# Glycine max Glutamine synthetase (GLYMA_18G041100)

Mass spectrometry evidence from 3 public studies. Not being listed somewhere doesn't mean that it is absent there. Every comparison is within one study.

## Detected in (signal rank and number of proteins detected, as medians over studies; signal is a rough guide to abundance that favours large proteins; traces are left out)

leaf  rank 710 of 4000 (2 studies, 530 to 900)
leaf (Glycine max with Tetranychus urticae)  rank 430 of 840 (1 study)
radicle  rank 1500 of 3100 (1 study)

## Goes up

leaves of soybean plants (Glycine max) | Tetranychus urticae infestation (21 days) vs not infested | 4.1x (n=3)